Neurospora crassa NCU02218 – N-acetyltransferase B complex non catalytic subunit

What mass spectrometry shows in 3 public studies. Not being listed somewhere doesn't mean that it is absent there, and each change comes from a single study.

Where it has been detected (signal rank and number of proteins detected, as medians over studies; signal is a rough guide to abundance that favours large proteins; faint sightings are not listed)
mycelium [no. 1200 of 3600 (1 study)]
cultured cells [no. 1300 of 3200 (2 studies, 1000 to 1600)]
conidia [no. 1900 of 3600 (1 study)]